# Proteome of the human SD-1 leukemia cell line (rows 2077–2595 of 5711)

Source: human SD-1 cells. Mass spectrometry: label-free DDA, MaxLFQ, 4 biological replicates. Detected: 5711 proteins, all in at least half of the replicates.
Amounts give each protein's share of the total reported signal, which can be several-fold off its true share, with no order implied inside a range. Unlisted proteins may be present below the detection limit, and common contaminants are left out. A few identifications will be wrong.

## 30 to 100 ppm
* AAAS
* AARS2
* AARSD1
* AATF
* ABCD3
* ACADSB
* ACBD3
* ACOT2
* ACOX1
* ACSL3
* ACSS1
* ADD1
* ADISSP
* ADPGK
* ADPRS
* AFG2A
* AGO2
* AGPAT5
* AKAP1
* ALCAM
* AP1G2
* APBB1IP
* APOL2
* APPL1
* ARF5
* ARHGAP15
* ARHGAP18
* ARHGAP30
* ARHGEF6
* ARID2
* ARPC1A
* ARPP19
* ASH2L
* ATAD2
* ATG3
* ATG7
* ATL2
* ATP2B4
* ATP6V1C1
* ATP6V1E1
* BAIAP2L1
* BCAT1
* BCKDHA
* BICD2
* BIRC6
* BMI1
* BRAT1
* BRCC3
* BRK1
* C11orf98
* C19orf53
* C9orf78
* CARS2
* CBFB
* CBX1
* CCDC12
* CCDC25
* CCDC51
* CCDC86
* CCNT1
* CD37
* CDC123
* CELF1
* CERT1
* CHD1
* CHMP4A
* CIAO1
* CIP2A
* CISD1
* CISD2
* CLIC2
* CLPTM1
* CNN3
* CNOT9
* COASY
* COMMD4
* COPG2
* COPS6
* COPS7B
* COPZ1
* CRNKL1
* CRYBG1
* CSNK1A1/CSNK1A1L
* CSNK2A2
* CSTF2
* CTDP1
* CWC15
* CWC22
* CWF19L1
* CXorf38
* CYTH1
* DAD1
* DAP
* DCAF13
* DCAF7
* DCUN1D1
* DCXR
* DDB2
* DDRGK1
* DDX10
* DDX20
* DDX41
* DDX52
* DEF6
* DENND4A
* DENR
* DERA
* DGKA
* DHX29
* DHX37
* DIABLO
* DIMT1
* DLGAP5
* DNAJC11
* DPF2
* DPH5
* DPM1
* DPYSL3
* DR1
* DRG2
* DSG2
* EBP
* EED
* EFL1
* EIF2B5
* EMG1
* ENY2
* ERAP2
* ETV6
* EXOC2
* EXOC3
* EXOC5
* EXOC7
* EXOSC6
* EXOSC7
* EXOSC8
* FAF1
* FAHD2A
* FAM107B
* FASTKD2
* FIP1L1
* FKBP8
* FNTA
* FOCAD
* FOXK1
* FRG1
* FTO
* FUCA1
* FUNDC2
* GABARAPL2
* GABPA
* GALNT2
* GALNT7
* GAPVD1
* GCA
* GCDH
* GFUS
* GIT1
* GLDC
* GLRX5
* GLUL
* GLYR1
* GMDS
* GNA13
* GNAI3
* GNB4
* GNL1
* GNL3L
* GOLGA2
* GOLIM4
* GOLPH3
* GPATCH4
* GRAP2
* GRIPAP1
* GSK3B
* GSTK1
* GTF2B
* GTF2E2
* GTF2F1
* GTF3C5
* GTPBP1
* GYG1
* HACD3
* HAGH
* HDAC2
* HIGD2A
* HOOK3
* HSPBP1
* HVCN1
* IFIT5
* IGBP1
* IKBIP
* IKBKG
* IKZF3
* IMPDH1
* INF2
* INPPL1
* INTS1
* INTS13
* IPO11
* IRF5
* ISCU
* IST1
* ITGA4
* ITSN2
* JAK3
* JCHAIN
* KDM1A
* KEAP1
* KIAA1217
* KMT2C
* KPNA6
* KRI1
* KYAT3
* LACTB
* LAMTOR1
* LAMTOR3
* LARP4
* LARP7
* LARS2
* LRCH3
* LSG1
* LSM7
* LSS
* LUC7L
* LUZP1
* MALT1
* MAP1S
* MAP7D1
* MAPK14
* MAPKAPK2
* MBD2
* MEPCE
* MFAP1
* MGST3
* MIA2
* MICAL1
* MIPEP
* MLH1
* MOB3A
* MPG
* MPI
* MRI1
* MRPL1
* MRPL14
* MRPL16
* MRPL18
* MRPL3
* MRPL43
* MRPL45
* MRPL47
* MRPL50
* MRPL53
* MRPL57
* MRPL58
* MRPS16
* MRPS18A
* MRPS24
* MRPS25
* MRPS26
* MRPS28
* MRPS30
* MRPS35
* MRPS6
* MRRF
* MSI2
* MT-CO3
* MTA1
* MTOR
* MYH14
* MYO9B
* NAA25
* NAXE
* NBEAL2
* NBN
* NCDN
* NCOR1
* NDC80
* NDRG3
* NDUFA7
* NDUFAF2
* NDUFAF4
* NDUFB11
* NDUFB6
* NDUFB7
* NDUFB9
* NDUFC2/NDUFC2-KCTD14
* NDUFV2
* NECAP2
* NEDD8
* NELFA
* NELFB
* NELFCD
* NFATC2
* NIPBL
* NIPSNAP1
* NOL10
* NOL11
* NOL7
* NOL8
* NOPCHAP1
* NRBP1
* NSA2
* NSUN5
* NT5C3A
* NUMB
* NUP35
* NUP37
* NUP43
* NUP58
* NUSAP1
* OARD1
* OFD1
* OGA
* OGFR
* OSBPL8
* OSGEP
* OSTC
* PAF1
* PAFAH1B2
* PAK1IP1
* PALM2AKAP2
* PARVB
* PBDC1
* PCBD1
* PCYT1A
* PEF1
* PGRMC2
* PHIP
* PHRF1
* PI4KA
* PICALM
* PIK3R4
* PIN4
* PITHD1
* PITPNA
* PLCG1
* PNO1
* POLA1
* POLA2
* POLD2
* POLR1E
* POLR1G
* POLR2C
* POLRMT
* POMP
* PPIE
* PPIL1
* PPP1CB
* PPP1CC
* PPP1R10
* PPP1R2/PPP1R2B
* PPP1R9B
* PPP2R1B
* PPP2R5D
* PPP4R2
* PPP4R3A
* PPWD1
* PQBP1
* PRIM1
* PRKAA1
* PRKAG1
* PRKRA
* PRPF38A
* PRPF38B
* PSME3IP1
* PSMG1
* PTCD1
* PTP4A2
* PTPN23
* PUM1
* PUS7
* PYM1
* QRICH1
* RAB18
* RAB21
* RAB27A
* RAB8B
* RABEP2
* RALA
* RAP2B
* RBM12B
* RBM34
* RBM6
* REPS1
* RER1
* RETSAT
* RGS10
* RIOX1
* RNASEH2A
* RNASEH2B
* RNF114
* RNPS1
* ROCK2
* RPIA
* RPRD2
* RRP15
* RRP8
* RTCA
* RTF2
* SAR1B
* SBDS
* SCAF11
* SCAF4
* SCAMP2
* SCARB1
* SDAD1
* SEC11A
* SEC11C
* SEC23A
* SEC24D
* SEC62
* SEH1L
* SEL1L
* SERPINH1
* SETX
* SH3GLB2
* SKIC2
* SLAMF1
* SLC4A1AP
* SMAP2
* SMC5
* SNAP29
* SNX6
* SORL1
* SPART
* SPEN
* SPG7
* SPOUT1
* SRA1
* SRSF4
* SSR3
* SSU72
* STAMBP
* STAT2
* STAT6
* STK24
* STK38L
* STRN
* STX4
* STXBP3
* SUMF2
* SUMO3
* SUPV3L1
* SURF4
* SUZ12
* SYNE1
* SZRD1
* TACC3
* TARS2
* TASOR
* TBC1D15
* TBC1D5
* TELO2
* TFIP11
* THUMPD3
* THYN1
* TIGAR
* TIMM10
* TIMM8B
* TIMM9
* TM9SF3
* TMA16
* TMEM205
* TMEM43
* TNPO2
* TOMM22
* TOR1AIP2
* TOR3A
* TRAFD1
* TRAPPC3
* TRIP13
* TRIP6
* TRIR
* TRMT1
* TRMT112
* TRMT1L
* TSPO
* TTC4
* TTC9C
* TTF2
* TUBB2B
* TUBGCP2
* TUBGCP3
* UBA5
* UBE2G1
* UBE2J1
* UBE2L6
* UBE2S
* UBE2Z
* UBE3A
* UBE4A
* UBL5
* UBR7
* UFD1
* UQCR10
* USP47
* USP48
* VCPIP1
* VIPAS39
* VIRMA
* VPS4A
* WAPL
* WASF2
* WDR26
* WDR33
* WDR46
* WDR5
* WDR74
* WIPF1
* XRCC1
* YARS2
* YTHDC1
* ZC3H14
* ZC3H18
* ZC3H4
* ZCCHC8
* ZGPAT
* ZMYM3